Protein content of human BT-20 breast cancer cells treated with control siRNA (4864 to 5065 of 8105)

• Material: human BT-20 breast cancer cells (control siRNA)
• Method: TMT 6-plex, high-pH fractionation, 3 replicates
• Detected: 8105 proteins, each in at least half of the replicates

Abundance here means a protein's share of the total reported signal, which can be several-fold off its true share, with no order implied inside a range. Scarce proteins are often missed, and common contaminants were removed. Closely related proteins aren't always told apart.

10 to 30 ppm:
• ABRAXAS1 (BRCA1-A complex subunit Abraxas 1)
• ABRAXAS2 (BRISC complex subunit Abraxas 2)
• ACAD10 (Acyl-CoA dehydrogenase family member 10)
• ACYP1 (Acylphosphatase)
• ADCY6 (Adenylate cyclase type 6)
• AKR1C2 (Aldo-keto reductase family 1 member C2)
• ANTXR1 (Anthrax toxin receptor 1)
• ARID5B (AT-rich interactive domain-containing protein 5B)
• ARIH2 (E3 ubiquitin-protein ligase ARIH2)
• ARL6IP4 (ADP-ribosylation factor-like protein 6-interacting protein 4)
• ASAP1 (Arf-GAP with SH3 domain, ANK repeat and PH domain-containing protein 1)
• ASNS (Asparagine synthetase [glutamine-hydrolyzing])
• ATP5F1D (ATP synthase F(1) complex subunit delta, mitochondrial)
• ATP6V0A2 (V-type proton ATPase 116 kDa subunit a 2)
• ATRAID (All-trans retinoic acid-induced differentiation factor)
• AVEN (Cell death regulator Aven)
• AVL9 (Late secretory pathway protein AVL9 homolog)
• BAP1 (Ubiquitin carboxyl-terminal hydrolase BAP1)
• BCAR2 (Breast cancer anti-estrogen resistance 2)
• BCL10 (B-cell lymphoma/leukemia 10)
• C11orf54 (Ester hydrolase C11orf54)
• C11orf68 (UPF0696 protein C11orf68)
• C8orf33 (UPF0488 protein C8orf33)
• C8orf82 (UPF0598 protein C8orf82)
• CACTIN (Splicing factor Cactin)
• CAPG (Macrophage-capping protein)
• CCDC120 (Coiled-coil domain-containing protein 120)
• CD40 (Tumor necrosis factor receptor superfamily member 5)
• CHD1L (Chromodomain-helicase-DNA-binding protein 1-like)
• CIZ1 (Cip1-interacting zinc finger protein)
• COMMD8 (COMM domain-containing protein 8)
• COQ7 (NADPH-dependent 3-demethoxyubiquinone 3-hydroxylase, mitochondrial)
• CPNE8 (Copine-8)
• CREG1 (Protein CREG1)
• CYP1B1 (Cytochrome P450 1B1)
• DCDC1 (Doublecortin domain-containing protein 1)
• DDX59 (Probable ATP-dependent RNA helicase DDX59)
• DPH2 (2-(3-amino-3-carboxypropyl)histidine synthase subunit 2)
• DPY19L1 (Protein C-mannosyl-transferase DPY19L1)
• DUS1L (tRNA-dihydrouridine(16/17) synthase [NAD(P)(+)]-like)
• DUSP12 (Dual specificity protein phosphatase 12)
• DYRK1A (Dual specificity tyrosine-phosphorylation-regulated kinase 1A)
• ENO2 (Gamma-enolase)
• EPHA2 (Ephrin type-A receptor 2)
• EXOSC3 (Exosome complex component RRP40)
• EXOSC4 (Exosome complex component RRP41)
• FAM133B (Protein FAM133B)
• FAM64A (Protein FAM64A)
• FKBP1A (Peptidyl-prolyl cis-trans isomerase FKBP1A)
• FOSL2 (Fos-related antigen 2)
• FOXO3 (Forkhead box protein O3)
• FZD7 (Frizzled-7)
• GALC (Galactocerebrosidase)
• GCAT (2-amino-3-ketobutyrate coenzyme A ligase, mitochondrial)
• GGA3 (ADP-ribosylation factor-binding protein GGA3)
• GGT6 (Gamma-glutamyltransferase 6 light chain)
• GINS3 (DNA replication complex GINS protein PSF3)
• GLMN (Glomulin)
• GLTP (Glycolipid transfer protein)
• GOLGA7 (Golgin subfamily A member 7)
• GOSR2 (Golgi SNAP receptor complex member 2)
• GTPBP2 (GTP-binding protein 2)
• HSD17B8 ((3R)-3-hydroxyacyl-CoA dehydrogenase)
• HYCC2 (Hyccin 2)
• HYPK (Huntingtin-interacting protein K)
• IFI30 (Gamma-interferon-inducible lysosomal thiol reductase)
• IFT70A (Intraflagellar transport protein 70A)
• IL1RAP (Interleukin-1 receptor accessory protein)
• ING1 (Inhibitor of growth protein 1)
• INTS11 (Integrator complex subunit 11)
• ISG20L2 (Interferon-stimulated 20 kDa exonuclease-like 2)
• ISOC2 (Isochorismatase domain-containing protein 2)
• ITM2B (Integral membrane protein 2B)
• KBTBD7 (Kelch repeat and BTB domain-containing protein 7)
• KDM2B (Lysine-specific demethylase 2B)
• KDM4A (Lysine-specific demethylase 4A)
• LAMTOR1 (Ragulator complex protein LAMTOR1)
• LHPP (Phospholysine phosphohistidine inorganic pyrophosphate phosphatase)
• LRCH1 (Leucine-rich repeat and calponin homology domain-containing protein 1)
• LUC7L (Putative RNA-binding protein Luc7-like 1)
• MACROD1 (ADP-ribose glycohydrolase MACROD1)
• MAD2L1BP (MAD2L1-binding protein)
• MADD (MAP kinase-activating death domain protein)
• MAP3K6 (Mitogen-activated protein kinase kinase kinase 6)
• MARCHF6 (E3 ubiquitin-protein ligase MARCHF6)
• MAZ (Myc-associated zinc finger protein)
• MED20 (Mediator of RNA polymerase II transcription subunit 20)
• MED25 (Mediator of RNA polymerase II transcription subunit 25)
• MED26 (Mediator of RNA polymerase II transcription subunit 26)
• MEIS2 (Homeobox protein Meis2)
• MFSD1 (Lysosomal dipeptide transporter MFSD1)
• MFSD10 (Major facilitator superfamily domain-containing protein 10)
• MICAL2 ([F-actin]-monooxygenase MICAL2)
• MIEF1 (Mitochondrial dynamics protein MID51)
• MIER1 (Mesoderm induction early response protein 1)
• MINDY3 (Ubiquitin carboxyl-terminal hydrolase MINDY-3)
• MRS2 (Magnesium transporter MRS2 homolog, mitochondrial)
• MSRA (Mitochondrial peptide methionine sulfoxide reductase)
• NAALADL2 (Inactive N-acetylated-alpha-linked acidic dipeptidase-like protein 2)
• NBEAL2 (Neurobeachin-like protein 2)
• NCAPH2 (Condensin-2 complex subunit H2)
• NCKAP5L (Nck-associated protein 5-like)
• NCKIPSD (NCK-interacting protein with SH3 domain)
• NDUFB1 (NADH dehydrogenase [ubiquinone] 1 beta subcomplex subunit 1)
• NMNAT1 (Nicotinamide/nicotinic acid mononucleotide adenylyltransferase 1)
• NOP10 (H/ACA ribonucleoprotein complex subunit 3)
• NPC1 (NPC intracellular cholesterol transporter 1)
• NR3C1 (Glucocorticoid receptor)
• NUBP1 (Cytosolic Fe-S cluster assembly factor NUBP1)
• NUMBL (Numb-like protein)
• PANK4 (4'-phosphopantetheine phosphatase)
• PARP10 (Poly [ADP-ribose] polymerase)
• PCDHA4 (Protocadherin alpha-4)
• PLCG2 (1-phosphatidylinositol 4,5-bisphosphate phosphodiesterase gamma-2)
• PLPP6 (Polyisoprenoid diphosphate/phosphate phosphohydrolase PLPP6)
• PLSCR1 (Phospholipid scramblase 1)
• PLXND1 (Plexin-D1)
• POGLUT2 (Protein O-glucosyltransferase 2)
• POLE3 (DNA polymerase epsilon subunit 3)
• POLR2D (DNA-directed RNA polymerase II subunit RPB4)
• POP7 (Ribonuclease P protein subunit p20)
• PRELID1 (PRELI domain-containing protein 1, mitochondrial)
• PRIM1 (DNA primase small subunit)
• PRKCH (Protein kinase C eta type)
• PRNP (Major prion protein)
• PTTG1IP (Pituitary tumor-transforming gene 1 protein-interacting protein)
• PUSL1 (tRNA pseudouridine synthase-like 1)
• QDPR (Dihydropteridine reductase)
• RAB20 (Ras-related protein Rab-20)
• RAB24 (Ras-related protein Rab-24)
• RAB2B (Ras-related protein Rab-2B)
• RABGGTB (Geranylgeranyl transferase type-2 subunit beta)
• RAP2B (Ras-related protein Rap-2b)
• RBIS (Ribosomal biogenesis factor)
• REV3L (DNA polymerase zeta catalytic subunit)
• RLF (Zinc finger protein Rlf)
• RNASET2 (Ribonuclease T2)
• RNPC3 (RNA-binding region-containing protein 3)
• RPF1 (Ribosome production factor 1)
• RPL36A (60S ribosomal protein L36a)
• RPRD1A (Regulation of nuclear pre-mRNA domain-containing protein 1A)
• RPS19BP1 (Active regulator of SIRT1)
• RSRC2 (Arginine/serine-rich coiled-coil protein 2)
• RUNX1 (Runt-related transcription factor 1)
• SASH1 (SAM and SH3 domain-containing protein 1)
• SCRN3 (Secernin-3)
• SDE2 (Splicing regulator SDE2)
• SH3RF1 (E3 ubiquitin-protein ligase SH3RF1)
• SHPK (Sedoheptulokinase)
• SLC25A15 (Mitochondrial ornithine transporter 1)
• SLC25A20 (Mitochondrial carnitine/acylcarnitine carrier protein)
• SLC29A1 (Equilibrative nucleoside transporter 1)
• SLC30A5 (Proton-coupled zinc antiporter SLC30A5)
• SLC35A3 (UDP-N-acetylglucosamine transporter)
• SLC7A11 (Cystine/glutamate transporter)
• SMN1 (Survival motor neuron protein)
• SNX14 (Sorting nexin-14)
• SNX18 (Sorting nexin-18)
• SNX30 (Sorting nexin-30)
• SOX9 (Transcription factor SOX-9)
• SPICE1 (Spindle and centriole-associated protein 1)
• SRGAP3 (SLIT-ROBO Rho GTPase-activating protein 3)
• SSU72 (RNA polymerase II subunit A C-terminal domain phosphatase SSU72)
• STEEP1 (STING ER exit protein)
• SULF2 (Extracellular sulfatase Sulf-2)
• SUZ12 (Polycomb protein SUZ12)
• SYCE1 (Synaptonemal complex central element protein 1)
• SYF2 (Pre-mRNA-splicing factor SYF2)
• TAB1 (TGF-beta-activated kinase 1 and MAP3K7-binding protein 1)
• TADA3 (Transcriptional adapter 3)
• TAF9 (Transcription initiation factor TFIID subunit 9)
• TLK2 (Serine/threonine-protein kinase tousled-like 2)
• TMED8 (Protein TMED8)
• TMEM70 (Transmembrane protein 70, mitochondrial)
• TNRC6A (Trinucleotide repeat-containing gene 6A protein)
• TRAPPC1 (Trafficking protein particle complex subunit 1)
• TRAPPC13 (Trafficking protein particle complex subunit 13)
• TRAPPC14 (Trafficking protein particle complex subunit 14)
• TRAPPC2L (Trafficking protein particle complex subunit 2-like protein)
• TRIM27 (Zinc finger protein RFP)
• TSC22D3 (TSC22 domain family protein 3)
• TSEN54 (tRNA-splicing endonuclease subunit Sen54)
• TSTD1 (Thiosulfate:glutathione sulfurtransferase)
• TUBB2A (Tubulin beta-2A chain)
• TXNDC16 (Thioredoxin domain-containing protein 16)
• UBE2V2 (Ubiquitin-conjugating enzyme E2 variant 2)
• UBQLN1 (Ubiquilin-1)
• UNK (RING finger protein unkempt homolog)
• UPK2 (Uroplakin-2)
• USP20 (Ubiquitin carboxyl-terminal hydrolase 20)
• USP54 (Ubiquitin carboxyl-terminal hydrolase 54)
• USP6NL (USP6 N-terminal-like protein)
• VMA22 (Vacuolar ATPase assembly protein VMA22)
• WASH2P (WAS protein family homolog 2)
• WDR55 (WD repeat-containing protein 55)
• WEE1 (Wee1-like protein kinase)
• XPNPEP3 (Xaa-Pro aminopeptidase 3)
• ZBTB2 (Zinc finger and BTB domain-containing protein 2)
• ZBTB24 (Zinc finger and BTB domain-containing protein 24)
• ZHX3 (Zinc fingers and homeoboxes protein 3)
• ZNF460 (Zinc finger protein 460)
• ZNF827 (Zinc finger protein 827)